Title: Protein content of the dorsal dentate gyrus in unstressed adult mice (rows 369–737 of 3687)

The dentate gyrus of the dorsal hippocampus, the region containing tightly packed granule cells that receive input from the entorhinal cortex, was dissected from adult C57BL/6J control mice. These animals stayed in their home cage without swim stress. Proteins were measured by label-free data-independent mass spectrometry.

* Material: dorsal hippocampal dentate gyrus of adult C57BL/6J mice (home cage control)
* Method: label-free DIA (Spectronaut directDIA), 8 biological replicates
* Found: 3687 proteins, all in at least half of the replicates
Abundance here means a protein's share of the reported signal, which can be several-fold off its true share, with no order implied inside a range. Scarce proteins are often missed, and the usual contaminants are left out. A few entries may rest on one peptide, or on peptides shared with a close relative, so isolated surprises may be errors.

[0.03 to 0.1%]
Aak1; Aars1; Acly; Acot7; Add3; Ahcy; Ahcyl1; Ahcyl2; Ahsa1; Ak3; Akr1a1; Akr1b1; Aldh2; Aldh6a1; Anxa5; Ap1b1.
Ap3b2; Arhgap1; Asrgl1; Atp5f1d; Atp5pb; Atp6v0c; Atp6v1c1; Atp6v1f; Atp8a1; Baiap2; Ca2; Cadm3; Cand1; Canx; Cap2; Cdc42.
Cdipt; Cfl2; Clip2; Cndp2; Cntnap1; Coro1c; Coro2a; Coro2b; Cyb5b; Dbnl; Dclk1; Ddah1; Ddb1; Ddt; Ddx1; Ddx5.
Dlg2; Dlg4; Dmtn; Dmxl2; Dnaja2; Dpysl5; Echs1; Eef1a1; Eef1g; Efl1; Elavl1; Epb41l1; Epb41l3; Etfa; Etfb; Fkbp1a.
Fn3k; Fth1; Fus; Gdi2; Gls; Gnai1; Gnaq; Gnaz; Gng7; Gpd1; Gpd1l; Gphn; Gprin1; Grhpr; Grin1; Gsk3b.
Gsto1; Hadhb; Hapln4; Hnrnpl; Hnrnpm; Hpca; Hpcal4; Iars2; Igsf8; Itpka; Ivd; Kpnb1; Lgi1; Lin7a; Lonp1; Mag.
Map4; Mgll; Mog; Mtch2; Myl12b; Nckap1; Ndufa12; Ndufa5; Ndufa9; Ndufb3; Ndufb5; Ndufc2; Ndufs7; Ndufv2; Nefl; Nefm.
Nherf1; Nipsnap1; Nipsnap2; Nme1; Nme2; Nptx1; Nrcam; Nudt3; Nup93; Pak1; Pals2; Pc; Pcmt1; Pcsk1n; Pdhx; Pdxk.
Pfkl; Pfkm; Pfkp; Pgm1; Pgm2l1; Pgp; Phyhip; Plcb1; Pld3; Plpp3; Ppib; Ppid; Ppm1e; Ppp1r7; Ppp3cb; Prkcb.
Prrt1; Psap; Psat1; Psma1; Psmb1; Psmb6; Purb; Qdpr; Rab14; Rab1a; Rab3d; Rack1; Rgs17; Rph3a; Rpl12; Rpl13.
Rpl22; Rpl36; Rpl6; Rpl7; Rps13; Rps14; Rps15a; Rps18; Rps4x; Rps6; Rps8; Rps9; Rufy3; Ryr2; Sacs; Samm50.
Sars1; Septin6; Sfxn1; Sfxn5; Sh3glb2; Sirt2; Slc32a1; Slc4a4; Slc6a1; Slc6a17; Snca; Snrpg; Srsf1; St13; Sv2b; Syncrip.
Synpr; Taldo1; Tcp1; Tmod2; Tomm70; Twf1; Txnl1; Ube2m; Ugp2; Usp5; Vim; Vps35; Wasf1; Wdr7; Wipf3.

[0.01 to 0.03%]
Abi2; Abr; Acp1; Actr3b; Agap2; Agap3; Ak5; Aldh1l1; Ank2; Anp32a; Atp2a1; Atp5f1e; Atp6v1h; Bsg; Bsn; C1qc.
Cacng8; Camk2g; Cct5; Cct6a; Cct7; Cenpv; Cep250; Coro1b; Cplx1; Crk; Csrp1; Ctnna2; Ctnnb1; Ctsd; Dars1; Dctn2.
Diras2; Dlg3; Dnm1l; Dnpep; Dpp6; Eef1d; Ehd3; Epha4; Etfdh; Faah; Fabp3; Fam162a; Fasn; Flot1; Frmpd4; Ganab.
Gap43; Gdap1; Get3; Gmfb; Gpr37l1; Grb2; Grm2; Gsta4; H1-0; Hdhd2; Hnrnpab; Hp1bp3; Hprt1; Hras; Idh1; Iqsec1.
Itpa; Kbtbd11; Kcnab2; Khsrp; Kif2a; Lancl1; Letm1; Lta4h; Lxn; Mapk3; Mcu; Mocs3; Mpp2; Myef2; Ndrg3; Ndufa2.
Ndufb1; Ndufb7; Ndufb8; Ndufb9; Nono; Oat; Ola1; Opa1; Pabpc1; Pafah1b1; Pcca; Pccb; Pdia6; Pea15; Pgrmc1; Pip5k1c.
Plppr4; Por; Ppme1; Ppp1ca; Ppp1cb; Ppp1cc; Ppp1r9b; Ppp2r2a; Prkce; Prps1; Prxl2a; Psma2; Psma3; Psma5; Psma6; Psmb2.
Ptk2b; Rab18; Rab2a; Rabggta; Rala; Rap2b; Rhoa; Rhot1; Rogdi; Rpl11; Rpl13a; Rpl14; Rpl23a; Rpl24; Rpl3; Rpl30.
Rpl7a; Rplp0; Rps11; Rps16; Rps3; Rps3a; Rtcb; Septin8; Sfpq; Sgip1; Sgta; Slc2a1; Slc8a1; Snrpd3; Snx12; Spr.
Srcin1; Sri; Srsf3; Srsf7; Stum; Stx1a; Synpo; Tardbp; Tmed10; Tom1l2; Tpm1; Tst; Uqcr10; Uqcrh; Wasl; Wdr47.
Xpnpep1; Yars1.